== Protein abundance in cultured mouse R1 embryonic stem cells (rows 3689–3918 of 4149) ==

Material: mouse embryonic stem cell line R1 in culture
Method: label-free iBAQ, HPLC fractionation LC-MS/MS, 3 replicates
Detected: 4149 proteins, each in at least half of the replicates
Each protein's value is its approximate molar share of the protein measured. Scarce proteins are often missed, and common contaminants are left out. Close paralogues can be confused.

Abhd18 Protein ABHD18 [2.1 ppm, detected in 2 of 3]
Odf2 Outer dense fiber protein 2 [2.1 ppm]
Tyms Thymidylate synthase [2.1 ppm]
Bmf Bcl-2-modifying factor [2.1 ppm]
Abat 4-aminobutyrate aminotransferase, mitochondrial [2.1 ppm]
Tmem9b Transmembrane protein 9B [2.1 ppm, detected in 2 of 3]
Ccnb2 G2/mitotic-specific cyclin-B2 [2.1 ppm]
Cwf19l1 CWF19-like protein 1 [2.1 ppm]
Actr10 Actin-related protein 10 [2.1 ppm, detected in 2 of 3]
Ttll12 Tubulin--tyrosine ligase-like protein 12 [2.1 ppm]
Snx30 Sorting nexin-30 [2.1 ppm]
Ube2t Ubiquitin-conjugating enzyme E2 T [2.1 ppm, detected in 2 of 3]
Micu2 Calcium uptake protein 2, mitochondrial [2.1 ppm]
Gtf3c1 General transcription factor 3C polypeptide 1 [2 ppm]
Sdad1 Protein SDA1 homolog [2 ppm]
Septin10 Septin-10 [2 ppm]
Tut4 Terminal uridylyltransferase 4 [2 ppm]
Rnf40 E3 ubiquitin-protein ligase BRE1B [2 ppm]
Erc1 ELKS/Rab6-interacting/CAST family member 1 [2 ppm]
Cgn Cingulin [2 ppm]
Bud13 BUD13 homolog [2 ppm, detected in 2 of 3]
Ppp2r5e Serine/threonine-protein phosphatase 2A 56 kDa regulatory subunit epsilon isoform [2 ppm]
Ylpm1 YLP motif-containing protein 1 [2 ppm]
Nme7 Nucleoside diphosphate kinase homolog 7 [2 ppm]
B3glct Beta-1,3-glucosyltransferase [2 ppm]
Cpd Carboxypeptidase D [2 ppm]
Mgat2 Alpha-1,6-mannosyl-glycoprotein 2-beta-N-acetylglucosaminyltransferase [1.9 ppm, detected in 2 of 3]
Stx17 Syntaxin-17 [1.9 ppm, detected in 2 of 3]
Numb Protein numb homolog [1.9 ppm]
Ggt1 Glutathione hydrolase 1 proenzyme [1.9 ppm]
Srgap2 SLIT-ROBO Rho GTPase-activating protein 2 [1.9 ppm]
Rnf17 RING finger protein 17 [1.9 ppm]
Nmral1 NmrA-like family domain-containing protein 1 [1.9 ppm, detected in 2 of 3]
Rhbdf2 Inactive rhomboid protein 2 [1.9 ppm]
Fnta Protein farnesyltransferase/geranylgeranyltransferase type-1 subunit alpha [1.9 ppm, detected in 2 of 3]
Tax1bp1 Tax1-binding protein 1 homolog [1.9 ppm]
Pou2f1 POU domain, class 2, transcription factor 1 [1.9 ppm]
Becn1 Beclin-1 [1.9 ppm, detected in 2 of 3]
Pacsin3 Protein kinase C and casein kinase II substrate protein 3 [1.9 ppm]
Iqsec1 IQ motif and SEC7 domain-containing protein 1 [1.9 ppm]
Sidt2 SID1 transmembrane family member 2 [1.9 ppm, detected in 2 of 3]
Znf326 DBIRD complex subunit ZNF326 [1.9 ppm]
Nbr1 Next to BRCA1 gene 1 protein [1.9 ppm]
Ghdc GH3 domain-containing protein [1.9 ppm, detected in 2 of 3]
Ddx41 Probable ATP-dependent RNA helicase DDX41 [1.8 ppm]
Mlycd Malonyl-CoA decarboxylase, mitochondrial [1.8 ppm]
Scarb1 Scavenger receptor class B member 1 [1.8 ppm]
Pepd Xaa-Pro dipeptidase [1.8 ppm, detected in 2 of 3]
Tubgcp3 Gamma-tubulin complex component 3 [1.8 ppm]
Hmgn5 High mobility group nucleosome-binding domain-containing protein 5 [1.8 ppm, detected in 2 of 3]
Armcx3 Armadillo repeat-containing X-linked protein 3 [1.8 ppm]
Xpo7 Exportin-7 [1.8 ppm]
Noc3l Nucleolar complex protein 3 homolog [1.8 ppm]
Gas6 Growth arrest-specific protein 6 [1.8 ppm]
Plscr3 Phospholipid scramblase 3 [1.8 ppm, detected in 2 of 3]
Nsun5 28S rRNA (cytosine-C(5))-methyltransferase [1.8 ppm, detected in 2 of 3]
Vipas39 Spermatogenesis-defective protein 39 homolog [1.8 ppm]
Golim4 Golgi integral membrane protein 4 [1.8 ppm, detected in 2 of 3]
Ddx51 ATP-dependent RNA helicase DDX51 [1.8 ppm]
D1Pas1 Putative ATP-dependent RNA helicase Pl10 [1.8 ppm, detected in 2 of 3]
H2-Q10 H-2 class I histocompatibility antigen, Q10 alpha chain [1.8 ppm]
Zc3h14 Zinc finger CCCH domain-containing protein 14 [1.8 ppm]
Cars1 Cysteine--tRNA ligase, cytoplasmic [1.8 ppm]
Rsrc2 Arginine/serine-rich coiled-coil protein 2 [1.8 ppm, detected in 2 of 3]
Svil Supervillin [1.8 ppm]
Golga3 Golgin subfamily A member 3 [1.8 ppm]
Ppp1r12c Protein phosphatase 1 regulatory subunit 12C [1.8 ppm]
Uaca Uveal autoantigen with coiled-coil domains and ankyrin repeats [1.7 ppm]
Prmt3 Protein arginine N-methyltransferase 3 [1.7 ppm]
Htatip2 Protein HTATIP2 [1.7 ppm]
Sugp1 SURP and G-patch domain-containing protein 1 [1.7 ppm]
Znf638 Zinc finger protein 638 [1.7 ppm]
Sbf1 Myotubularin-related protein 5 [1.7 ppm]
Grtp1 Growth hormone-regulated TBC protein 1 [1.7 ppm]
Arfgap2 ADP-ribosylation factor GTPase-activating protein 2 [1.7 ppm]
Clu Clusterin [1.7 ppm]
Gdi1 Rab GDP dissociation inhibitor alpha [1.7 ppm]
Adprs ADP-ribosylhydrolase ARH3 [1.7 ppm, detected in 2 of 3]
Clk1 Dual specificity protein kinase CLK1 [1.7 ppm]
Pus7 Pseudouridylate synthase 7 homolog [1.7 ppm]
Uba6 Ubiquitin-like modifier-activating enzyme 6 [1.7 ppm]
Serpine2 Glia-derived nexin [1.7 ppm]
Uba5 Ubiquitin-like modifier-activating enzyme 5 [1.7 ppm]
Parn Poly(A)-specific ribonuclease PARN [1.7 ppm]
Ankrd28 Serine/threonine-protein phosphatase 6 regulatory ankyrin repeat subunit A [1.7 ppm]
Tes Testin [1.7 ppm, detected in 2 of 3]
Fem1b Protein fem-1 homolog B [1.7 ppm]
Cdk5 Cyclin-dependent kinase 5 [1.7 ppm, detected in 2 of 3]
Tnks1bp1 182 kDa tankyrase-1-binding protein [1.7 ppm]
Cemip Cell migration-inducing and hyaluronan-binding protein [1.7 ppm]
Dido1 Death-inducer obliterator 1 [1.6 ppm]
Med12 Mediator of RNA polymerase II transcription subunit 12 [1.6 ppm]
Ninl Ninein-like protein [1.6 ppm]
Rigi Antiviral innate immune response receptor RIG-I [1.6 ppm]
Sclt1 Sodium channel and clathrin linker 1 [1.6 ppm]
Trim32 E3 ubiquitin-protein ligase TRIM32 [1.6 ppm]
Arfgap3 ADP-ribosylation factor GTPase-activating protein 3 [1.6 ppm]
Pbrm1 Protein polybromo-1 [1.6 ppm]
Cdc16 Cell division cycle protein 16 homolog [1.6 ppm]
Igsf3 Immunoglobulin superfamily member 3 [1.6 ppm]
Triobp TRIO and F-actin-binding protein [1.6 ppm]
Entpd5 Ectonucleoside triphosphate diphosphohydrolase 5 [1.6 ppm, detected in 2 of 3]
Jak1 Tyrosine-protein kinase JAK1 [1.6 ppm]
Swap70 Switch-associated protein 70 [1.6 ppm]
Pla2g4a Cytosolic phospholipase A2 [1.6 ppm]
Gnl1 Guanine nucleotide-binding protein-like 1 [1.6 ppm]
Mapre2 Microtubule-associated protein RP/EB family member 2 [1.6 ppm]
Fbh1 F-box DNA helicase 1 [1.6 ppm, detected in 2 of 3]
Exoc8 Exocyst complex component 8 [1.6 ppm]
Nol8 Nucleolar protein 8 [1.6 ppm]
Rabep2 Rab GTPase-binding effector protein 2 [1.6 ppm]
Pold3 DNA polymerase delta subunit 3 [1.6 ppm]
Ctr9 RNA polymerase-associated protein CTR9 homolog [1.6 ppm]
Efr3a Protein EFR3 homolog A [1.6 ppm]
Sympk Symplekin [1.6 ppm]
Ptgis Prostacyclin synthase [1.6 ppm, detected in 2 of 3]
Kti12 Protein KTI12 homolog [1.6 ppm]
Wasf1 Actin-binding protein WASF1 [1.6 ppm]
Dhx32 Putative pre-mRNA-splicing factor ATP-dependent RNA helicase DHX32 [1.5 ppm]
Clcn2 Chloride channel protein 2 [1.5 ppm]
Taf7 Transcription initiation factor TFIID subunit 7 [1.5 ppm, detected in 2 of 3]
Phactr4 Phosphatase and actin regulator 4 [1.5 ppm]
Khdc3 KH domain-containing protein 3 [1.5 ppm]
Chaf1b Chromatin assembly factor 1 subunit B [1.5 ppm, detected in 2 of 3]
Plpp3 Phospholipid phosphatase 3 [1.5 ppm]
Ripk1 Receptor-interacting serine/threonine-protein kinase 1 [1.5 ppm]
Kri1 Protein KRI1 homolog [1.5 ppm]
Dusp6 Dual specificity protein phosphatase 6 [1.5 ppm, detected in 2 of 3]
Tpx2 Targeting protein for Xklp2 [1.5 ppm, detected in 2 of 3]
Wwp2 NEDD4-like E3 ubiquitin-protein ligase WWP2 [1.5 ppm]
Lrrc8a Volume-regulated anion channel subunit LRRC8A [1.5 ppm]
Pnkp Bifunctional polynucleotide phosphatase/kinase [1.5 ppm]
Pals1 Protein PALS1 [1.5 ppm]
Tead1 Transcriptional enhancer factor TEF-1 [1.5 ppm, detected in 2 of 3]
Tbc1d17 TBC1 domain family member 17 [1.5 ppm]
Snx1 Sorting nexin-1 [1.5 ppm]
Pi4k2b Phosphatidylinositol 4-kinase type 2-beta [1.5 ppm, detected in 2 of 3]
Ptprk Receptor-type tyrosine-protein phosphatase kappa [1.5 ppm]
Gusb Beta-glucuronidase [1.5 ppm]
Rmnd1 Required for meiotic nuclear division protein 1 homolog [1.4 ppm]
Psen2 Presenilin-2 [1.4 ppm, detected in 2 of 3]
Usp33 Ubiquitin carboxyl-terminal hydrolase 33 [1.4 ppm]
Des Desmin [1.4 ppm]
Crlf1 Cytokine receptor-like factor 1 [1.4 ppm]
Pcid2 PCI domain-containing protein 2 [1.4 ppm, detected in 2 of 3]
Hspbp1 Hsp70-binding protein 1 [1.4 ppm, detected in 2 of 3]
Egfl7 Epidermal growth factor-like protein 7 [1.4 ppm]
Zng1 Zinc-regulated GTPase metalloprotein activator 1 [1.4 ppm]
Rmdn1 Regulator of microtubule dynamics protein 1 [1.4 ppm]
Acsl5 Long-chain-fatty-acid--CoA ligase 5 [1.4 ppm]
Wdr76 WD repeat-containing protein 76 [1.4 ppm]
Pygb Glycogen phosphorylase, brain form [1.4 ppm]
Dsg2 Desmoglein-2 [1.4 ppm]
Gtf2h4 General transcription factor IIH subunit 4 [1.4 ppm, detected in 2 of 3]
Prph Peripherin [1.4 ppm]
Macroh2a2 Core histone macro-H2A.2 [1.4 ppm, detected in 2 of 3]
Chd1 Chromodomain-helicase-DNA-binding protein 1 [1.4 ppm]
Bag4 BAG family molecular chaperone regulator 4 [1.4 ppm, detected in 2 of 3]
Iqgap2 Ras GTPase-activating-like protein IQGAP2 [1.4 ppm]
Araf Serine/threonine-protein kinase A-Raf [1.4 ppm, detected in 2 of 3]
Rabgap1 Rab GTPase-activating protein 1 [1.4 ppm]
Pi4ka Phosphatidylinositol 4-kinase alpha [1.4 ppm]
Clasp1 CLIP-associating protein 1 [1.4 ppm]
Slc25a42 Mitochondrial coenzyme A transporter SLC25A42 [1.4 ppm]
Cpap Centrosomal P4.1-associated protein [1.4 ppm]
Tjap1 Tight junction-associated protein 1 [1.4 ppm]
Map7d1 MAP7 domain-containing protein 1 [1.4 ppm, detected in 2 of 3]
Nherf2 Na(+)/H(+) exchange regulatory cofactor NHE-RF2 [1.4 ppm, detected in 2 of 3]
Tubgcp2 Gamma-tubulin complex component 2 [1.3 ppm]
Cnot4 CCR4-NOT transcription complex subunit 4 [1.3 ppm, detected in 2 of 3]
Mri1 Methylthioribose-1-phosphate isomerase [1.3 ppm, detected in 2 of 3]
Prim1 DNA primase small subunit [1.3 ppm]
Atp13a3 Polyamine-transporting ATPase 13A3 [1.3 ppm]
Nxn Nucleoredoxin [1.3 ppm]
Cdk5rap2 CDK5 regulatory subunit-associated protein 2 [1.3 ppm]
Pom121 Nuclear envelope pore membrane protein POM 121 [1.3 ppm]
Ube3a Ubiquitin-protein ligase E3A [1.3 ppm]
Adck5 Uncharacterized aarF domain-containing protein kinase 5 [1.3 ppm]
Adam9 Disintegrin and metalloproteinase domain-containing protein 9 [1.3 ppm]
B4galt7 Beta-1,4-galactosyltransferase 7 [1.3 ppm]
Abcd1 ATP-binding cassette sub-family D member 1 [1.3 ppm]
Amfr E3 ubiquitin-protein ligase AMFR [1.3 ppm, detected in 2 of 3]
Dock1 Dedicator of cytokinesis protein 1 [1.3 ppm]
Hook3 Protein Hook homolog 3 [1.3 ppm, detected in 2 of 3]
Hook1 Protein Hook homolog 1 [1.3 ppm]
Rbm5 RNA-binding protein 5 [1.3 ppm]
Smc5 Structural maintenance of chromosomes protein 5 [1.3 ppm]
Elp4 Elongator complex protein 4 [1.3 ppm]
Bcr Breakpoint cluster region protein [1.2 ppm]
Cdk12 Cyclin-dependent kinase 12 [1.2 ppm]
Mark3 MAP/microtubule affinity-regulating kinase 3 [1.2 ppm]
Gle1 mRNA export factor GLE1 [1.2 ppm]
Usp36 Ubiquitin carboxyl-terminal hydrolase 36 [1.2 ppm, detected in 2 of 3]
C2cd2 C2 domain-containing protein 2 [1.2 ppm]
Arhgap5 Rho GTPase-activating protein 5 [1.2 ppm]
Ipo11 Importin-11 [1.2 ppm]
Cc2d1b Coiled-coil and C2 domain-containing protein 1B [1.2 ppm]
Cenpe Centromere-associated protein E [1.2 ppm]
Mtmr2 Phosphatidylinositol-3,5-bisphosphate 3-phosphatase MTMR2 [1.2 ppm]
Ppp2r5a Serine/threonine-protein phosphatase 2A 56 kDa regulatory subunit alpha isoform [1.2 ppm]
Pik3r4 Phosphoinositide 3-kinase regulatory subunit 4 [1.2 ppm]
Eif2b4 Translation initiation factor eIF2B subunit delta [1.2 ppm, detected in 2 of 3]
Htatsf1 17S U2 SnRNP complex component HTATSF1 [1.2 ppm]
Nt5c2 Cytosolic purine 5'-nucleotidase [1.2 ppm, detected in 2 of 3]
Psme4 Proteasome activator complex subunit 4 [1.2 ppm]
Numbl Numb-like protein [1.2 ppm]
Smyd5 Protein-lysine N-trimethyltransferase SMYD5 [1.2 ppm, detected in 2 of 3]
Zdhhc5 Palmitoyltransferase ZDHHC5 [1.2 ppm]
Fanci Fanconi anemia group I protein homolog [1.1 ppm]
Pdxk Pyridoxal kinase [1.1 ppm, detected in 2 of 3]
Ascc2 Activating signal cointegrator 1 complex subunit 2 [1.1 ppm]
Fat4 Protocadherin Fat 4 [1.1 ppm, detected in 2 of 3]
Cog7 Conserved oligomeric Golgi complex subunit 7 [1.1 ppm]
Talpid3 Protein TALPID3 [1.1 ppm]
Ror2 Tyrosine-protein kinase transmembrane receptor ROR2 [1.1 ppm, detected in 2 of 3]
Smyd3 Histone-lysine N-methyltransferase SMYD3 [1.1 ppm, detected in 2 of 3]
Ccdc77 Coiled-coil domain-containing protein 77 [1.1 ppm, detected in 2 of 3]
Rock1 Rho-associated protein kinase 1 [1.1 ppm]
Sart3 Spliceosome associated factor 3, U4/U6 recycling protein [1.1 ppm]
Bcas3 BCAS3 microtubule associated cell migration factor [1.1 ppm]
Stxbp1 Syntaxin-binding protein 1 [1.1 ppm]
Vrk2 Serine/threonine-protein kinase VRK2 [1.1 ppm, detected in 2 of 3]
Irf2bp2 Interferon regulatory factor 2-binding protein 2 [1.1 ppm, detected in 2 of 3]
Dnaaf5 Dynein axonemal assembly factor 5 [1.1 ppm]
Il6st Interleukin-6 receptor subunit beta [1.1 ppm]
Alg13 UDP-N-acetylglucosamine transferase subunit ALG13 [1.1 ppm]
Wars2 Tryptophan--tRNA ligase, mitochondrial [1 ppm]
Dlg5 Disks large homolog 5 [1 ppm, detected in 2 of 3]
Polb DNA polymerase beta [1 ppm]
Xrn1 5'-3' exoribonuclease 1 [1 ppm]